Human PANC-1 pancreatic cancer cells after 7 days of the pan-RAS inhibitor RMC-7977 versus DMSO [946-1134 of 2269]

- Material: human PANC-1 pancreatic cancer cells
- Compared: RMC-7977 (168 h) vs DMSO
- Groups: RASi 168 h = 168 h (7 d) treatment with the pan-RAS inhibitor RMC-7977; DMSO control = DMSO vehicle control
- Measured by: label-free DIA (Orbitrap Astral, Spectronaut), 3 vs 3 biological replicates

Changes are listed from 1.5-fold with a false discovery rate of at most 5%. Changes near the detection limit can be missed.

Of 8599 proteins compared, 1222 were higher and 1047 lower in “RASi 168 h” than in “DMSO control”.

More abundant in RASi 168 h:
- MRPL51 – Large ribosomal subunit protein mL51	2×, 3/3 agree
- TOM1L2 – TOM1-like protein 2	2×, 3/3 agree
- MACROH2A2 – Core histone macro-H2A.2	2×, 3/3 agree
- SLC4A11 – Solute carrier family 4 member 11	2×, 3/3 agree
- GBA1 – Lysosomal acid glucosylceramidase	2×, 3/3 agree
- ATP5MF – ATP synthase F(0) complex subunit f, mitochondrial	2×, 3/3 agree
- ATP11C – Phospholipid-transporting ATPase IG	2×, 3/3 agree
- HABP4 – Intracellular hyaluronan-binding protein 4	2×, 3/3 agree
- C1QTNF6 – Complement C1q tumor necrosis factor-related protein 6	2×, 3/3 agree
- CKB – Creatine kinase B-type	2×, 3/3 agree
- CLIC3 – Chloride intracellular channel protein 3	2×, 3/3 agree
- PLTP – Phospholipid transfer protein	2×, 3/3 agree
- SDK1 – Protein sidekick-1	2×, 3/3 agree
- TFEB – Transcription factor EB	2×, 3/3 agree
- HNMT – Histamine N-methyltransferase	2×, 3/3 agree
- LYNX1 – Ly-6/neurotoxin-like protein 1	2×, 3/3 agree
- FBXL20 – F-box/LRR-repeat protein 20	2×, 3/3 agree
- SLC3A2 – Amino acid transporter heavy chain SLC3A2	2×, 3/3 agree
- KBTBD6 – Kelch repeat and BTB domain-containing protein 6	2×, 3/3 agree
- CHDH – Choline dehydrogenase, mitochondrial	2×, 3/3 agree
- BASP1 – Brain acid soluble protein 1	2×, 3/3 agree
- PLAAT3 – Phospholipase A and acyltransferase 3	2×, 3/3 agree
- PGAP1 – GPI inositol-deacylase	2×, 3/3 agree
- SYNGR1 – Synaptogyrin-1	2×, 3/3 agree
- HOXC13 – Homeobox protein Hox-C13	2×, 3/3 agree
- ACYP1 – Acylphosphatase-1	2×, 3/3 agree
- ACADSB – Short/branched chain specific acyl-CoA dehydrogenase, mitochondrial	2×, 3/3 agree
- FZD6 – Frizzled-6	2×, 3/3 agree
- NT5C2 – Cytosolic purine 5'-nucleotidase	2×, 3/3 agree
- GSN – Gelsolin	2×, 3/3 agree
- PKIG – cAMP-dependent protein kinase inhibitor gamma	2×, 3/3 agree
- PSAP – Prosaposin	2×, 3/3 agree
- MLX – Max-like protein X	2×, 3/3 agree
- KANK1 – KN motif and ankyrin repeat domain-containing protein 1	2×, 3/3 agree
- CYTH1 – Cytohesin-1	2×, 3/3 agree
- TMEM175 – Endosomal/lysosomal proton channel TMEM175	2×, 3/3 agree
- MVK – Mevalonate kinase	2×, 3/3 agree
- GNAI1 – Guanine nucleotide-binding protein G(i) subunit alpha-1	2×, 3/3 agree
- PPP1R3F – Protein phosphatase 1 regulatory subunit 3F	2×, 3/3 agree
- C3 – Complement C3	2×, 3/3 agree
- LAMC1 – Laminin subunit gamma-1	2×, 3/3 agree
- TSPAN31 – Tetraspanin-31	2×, 3/3 agree
- HLA-C – HLA class I histocompatibility antigen, C alpha chain	2×, 3/3 agree
- FN1 – Fibronectin	2×, 3/3 agree
- ADGRL2 – Adhesion G protein-coupled receptor L2	2×, 3/3 agree
- DECR2 – Peroxisomal 2,4-dienoyl-CoA reductase [(3E)-enoyl-CoA-producing]	2×, 3/3 agree
- BPHL – Serine hydrolase BPHL	2×, 3/3 agree
- PSMB8 – Proteasome subunit beta type-8	2×, 3/3 agree
- TOLLIP – Toll-interacting protein	1.9×, 3/3 agree
- KCNAB2 – Voltage-gated potassium channel subunit beta-2	1.9×, 3/3 agree
- THTPA – Thiamine-triphosphatase	1.9×, 3/3 agree
- ALCAM – CD166 antigen	1.9×, 3/3 agree
- CUTA – Protein CutA	1.9×, 3/3 agree
- SCD – Stearoyl-CoA desaturase	1.9×, 3/3 agree
- FAM210B – Protein FAM210B, mitochondrial	1.9×, 3/3 agree
- SLCO4A1 – Solute carrier organic anion transporter family member 4A1	1.9×, 3/3 agree
- ITGAV – Integrin alpha-V	1.9×, 3/3 agree
- PTGFRN – Prostaglandin F2 receptor negative regulator	1.9×, 3/3 agree
- GLB1 – Beta-galactosidase	1.9×, 3/3 agree
- LAMTOR2 – Ragulator complex protein LAMTOR2	1.9×, 3/3 agree
- MSRB2 – Methionine-R-sulfoxide reductase B2, mitochondrial	1.9×, 3/3 agree
- GFOD2 – Glucose-fructose oxidoreductase domain-containing protein 2	1.9×, 3/3 agree
- SDHAF1 – Succinate dehydrogenase assembly factor 1, mitochondrial	1.9×, 3/3 agree
- HAGH – Hydroxyacylglutathione hydrolase, mitochondrial	1.9×, 3/3 agree
- ARHGAP18 – Rho GTPase-activating protein 18	1.9×, 3/3 agree
- CD302 – CD302 antigen	1.9×, 3/3 agree
- PLBD2 – Putative phospholipase B-like 2	1.9×, 3/3 agree
- CAV1 – Caveolin-1	1.9×, 3/3 agree
- NAPB – Beta-soluble NSF attachment protein	1.9×, 3/3 agree
- ACOT1 – Acyl-coenzyme A thioesterase 1	1.9×, 3/3 agree
- GJA1 – Gap junction alpha-1 protein	1.9×, 3/3 agree
- DTX3 – Probable E3 ubiquitin-protein ligase DTX3	1.9×, 3/3 agree
- GRB2 – Growth factor receptor-bound protein 2	1.9×, 3/3 agree
- KDELR2 – ER lumen protein-retaining receptor 2	1.9×, 3/3 agree
- FKBP7 – Peptidyl-prolyl cis-trans isomerase FKBP7	1.9×, 3/3 agree
- ANXA6 – Annexin A6	1.9×, 3/3 agree
- TGM2 – Protein-glutamine gamma-glutamyltransferase 2	1.9×, 3/3 agree
- HSPA2 – Heat shock-related 70 kDa protein 2	1.9×, 3/3 agree
- HIBCH – 3-hydroxyisobutyryl-CoA hydrolase, mitochondrial	1.9×, 3/3 agree
- ISCU – Iron-sulfur cluster assembly enzyme ISCU	1.9×, 3/3 agree
- KRT18 – Keratin, type I cytoskeletal 18	1.9×, 3/3 agree
- CYB5R1 – NADH-cytochrome b5 reductase 1	1.9×, 3/3 agree
- ACSS2 – Acetyl-coenzyme A synthetase, cytoplasmic	1.9×, 3/3 agree
- IMMT – MICOS complex subunit MIC60	1.9×, 3/3 agree
- RP2 – Protein XRP2	1.9×, 3/3 agree
- RBP7 – Retinoid-binding protein 7	1.9×, 3/3 agree
- RAB8B – Ras-related protein Rab-8B	1.9×, 3/3 agree
- PSMB10 – Proteasome subunit beta type-10	1.9×, 3/3 agree
- GAPVD1 – GTPase-activating protein and VPS9 domain-containing protein 1	1.9×, 3/3 agree
- CRAT – Carnitine O-acetyltransferase	1.9×, 3/3 agree
- TRAPPC6A – Trafficking protein particle complex subunit 6A	1.9×, 3/3 agree
- ERO1B – ERO1-like protein beta	1.9×, 3/3 agree
- MYPN – Myopalladin	1.9×, 3/3 agree
- NAGLU – Alpha-N-acetylglucosaminidase	1.9×, 3/3 agree

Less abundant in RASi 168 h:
- CES1 – Liver carboxylesterase 1	1.9×, 3/3 agree
- SLX4IP – Protein SLX4IP	1.9×, 3/3 agree
- CDYL – Chromodomain Y-like protein	1.9×, 3/3 agree
- PSRC1 – Proline/serine-rich coiled-coil protein 1	1.9×, 3/3 agree
- PCDHGC3 – Protocadherin gamma-C3	1.9×, 3/3 agree
- FANCB – Fanconi anemia group B protein	1.9×, 3/3 agree
- MPHOSPH9 – M-phase phosphoprotein 9	1.9×, 3/3 agree
- CDC42EP2 – Cdc42 effector protein 2	1.9×, 3/3 agree
- ASH1L – Histone-lysine N-methyltransferase ASH1L	1.9×, 3/3 agree
- CIT – Citron Rho-interacting kinase	1.9×, 3/3 agree
- GINS4 – DNA replication complex GINS protein SLD5	1.9×, 3/3 agree
- EPS8 – Epidermal growth factor receptor kinase substrate 8	1.9×, 3/3 agree
- PCF11 – Pre-mRNA cleavage complex 2 protein Pcf11	1.9×, 3/3 agree
- DSN1 – Kinetochore-associated protein DSN1 homolog	1.9×, 3/3 agree
- CBX4 – E3 SUMO-protein ligase CBX4	1.9×, 3/3 agree
- SHC1 – SHC-transforming protein 1	1.9×, 3/3 agree
- MCMBP – Mini-chromosome maintenance complex-binding protein	1.9×, 3/3 agree
- CENPA – Histone H3-like centromeric protein A	1.9×, 3/3 agree
- ITPRIPL2 – Inositol 1,4,5-trisphosphate receptor-interacting protein-like 2	1.9×, 3/3 agree
- TSR1 – Pre-rRNA-processing protein TSR1 homolog	1.9×, 3/3 agree
- ZC3H10 – Zinc finger CCCH domain-containing protein 10	1.9×, 2/2 agree
- LIPG – Endothelial lipase	1.8×, 3/3 agree
- LIN9 – Protein lin-9 homolog	1.8×, 3/3 agree
- PRELID3B – PRELI domain containing protein 3B	1.8×, 3/3 agree
- ZNF281 – Zinc finger protein 281	1.8×, 3/3 agree
- MAFG – Transcription factor MafG	1.8×, 3/3 agree
- RACGAP1 – Rac GTPase-activating protein 1	1.8×, 3/3 agree
- ZNHIT6 – Box C/D snoRNA protein 1	1.8×, 3/3 agree
- SPRY1 – Protein sprouty homolog 1	1.8×, 3/3 agree
- RELB – Transcription factor RelB	1.8×, 3/3 agree
- PHF1 – PHD finger protein 1	1.8×, 3/3 agree
- SMC2 – Structural maintenance of chromosomes protein 2	1.8×, 3/3 agree
- TASOR2 – Protein TASOR 2	1.8×, 3/3 agree
- ITPR3 – Inositol 1,4,5-trisphosphate-gated calcium channel ITPR3	1.8×, 3/3 agree
- RTL5 – Retrotransposon Gag-like protein 5	1.8×, 3/3 agree
- DHX37 – Probable ATP-dependent RNA helicase DHX37	1.8×, 3/3 agree
- CDCP1 – CUB domain-containing protein 1	1.8×, 3/3 agree
- GON4L – GON-4-like protein	1.8×, 3/3 agree
- CHST11 – Carbohydrate sulfotransferase 11	1.8×, 2/2 agree
- EFHD2 – EF-hand domain-containing protein D2	1.8×, 3/3 agree
- KRR1 – KRR1 small subunit processome component homolog	1.8×, 3/3 agree
- SKIL – Ski-like protein	1.8×, 3/3 agree
- LAMA4 – Laminin subunit alpha-4	1.8×, 3/3 agree
- BUD23 – 18S rRNA (guanine-N(7))-methyltransferase	1.8×, 3/3 agree
- KLHL5 – Kelch-like protein 5	1.8×, 3/3 agree
- EFNA5 – Ephrin-A5	1.8×, 3/3 agree
- CDC7 – Cell division cycle 7-related protein kinase	1.8×, 3/3 agree
- SSH1 – Protein phosphatase Slingshot homolog 1	1.8×, 3/3 agree
- SLC19A2 – Thiamine transporter 1	1.8×, 3/3 agree
- HAUS4 – HAUS augmin-like complex subunit 4	1.8×, 3/3 agree
- BAZ1B – Tyrosine-protein kinase BAZ1B	1.8×, 3/3 agree
- TADA2B – Transcriptional adapter 2-beta	1.8×, 3/3 agree
- TERF1 – Telomeric repeat-binding factor 1	1.8×, 3/3 agree
- NDC80 – Kinetochore protein NDC80 homolog	1.8×, 3/3 agree
- COL6A2 – Collagen alpha-2(VI) chain	1.8×, 3/3 agree
- GINS2 – DNA replication complex GINS protein PSF2	1.8×, 3/3 agree
- RFWD3 – E3 ubiquitin-protein ligase RFWD3	1.8×, 3/3 agree
- ZNF444 – Zinc finger protein 444	1.8×, 3/3 agree
- SMC6 – Structural maintenance of chromosomes protein 6	1.8×, 3/3 agree
- PINX1 – PIN2/TERF1-interacting telomerase inhibitor 1	1.8×, 3/3 agree
- STEAP2 – Metalloreductase STEAP2	1.8×, 3/3 agree
- USP3 – Ubiquitin carboxyl-terminal hydrolase 3	1.8×, 3/3 agree
- ZNF106 – Zinc finger protein 106	1.8×, 3/3 agree
- CEP192 – Centrosomal protein of 192 kDa	1.8×, 3/3 agree
- CWC22 – Pre-mRNA-splicing factor CWC22 homolog	1.8×, 3/3 agree
- APOBEC3A – DNA dC->dU-editing enzyme APOBEC-3A	1.8×, 3/3 agree
- DIS3L – DIS3-like exonuclease 1	1.8×, 3/3 agree
- KIF18B – Kinesin-like protein KIF18B	1.8×, 3/3 agree
- PDK1 – [Pyruvate dehydrogenase (acetyl-transferring)] kinase isozyme 1, mitochondrial	1.8×, 3/3 agree
- GLI2 – Zinc finger protein GLI2	1.8×, 3/3 agree
- URB2 – Unhealthy ribosome biogenesis protein 2 homolog	1.8×, 3/3 agree
- POC5 – Centrosomal protein POC5	1.8×, 3/3 agree
- SMC4 – Structural maintenance of chromosomes protein 4	1.8×, 3/3 agree
- TAF9B – Transcription initiation factor TFIID subunit 9B	1.8×, 3/3 agree
- H3C1/H3C15 – Histone H3.1	1.8×, 3/3 agree
- ZC3H6 – Zinc finger CCCH domain-containing protein 6	1.8×, 3/3 agree
- ZCCHC2 – Zinc finger CCHC domain-containing protein 2	1.8×, 3/3 agree
- GPBP1 – Vasculin	1.8×, 3/3 agree
- MTF2 – Metal-response element-binding transcription factor 2	1.8×, 3/3 agree
- TUBE1 – Tubulin epsilon chain	1.8×, 3/3 agree
- RECQL5 – ATP-dependent DNA helicase Q5	1.8×, 3/3 agree
- SP1 – Transcription factor Sp1	1.8×, 3/3 agree
- GMIP – GEM-interacting protein	1.8×, 3/3 agree
- HECTD1 – E3 ubiquitin-protein ligase HECTD1	1.8×, 3/3 agree
- STARD13 – StAR-related lipid transfer protein 13	1.8×, 3/3 agree
- USP22 – Ubiquitin carboxyl-terminal hydrolase 22	1.8×, 3/3 agree
- ASPH – Aspartyl/asparaginyl beta-hydroxylase	1.8×, 3/3 agree
- DHX33 – ATP-dependent RNA helicase DHX33	1.8×, 3/3 agree
- TRMT13 – tRNA:m(4)X modification enzyme TRM13 homolog	1.8×, 3/3 agree
- WDCP – WD repeat and coiled-coil-containing protein	1.8×, 3/3 agree
- NUSAP1 – Nucleolar and spindle-associated protein 1	1.8×, 3/3 agree
- DDX55 – ATP-dependent RNA helicase DDX55	1.8×, 3/3 agree
- INO80E – INO80 complex subunit E	1.8×, 3/3 agree
- BEND3 – BEN domain-containing protein 3	1.8×, 3/3 agree
- TIMP3 – Metalloproteinase inhibitor 3	1.8×, 3/3 agree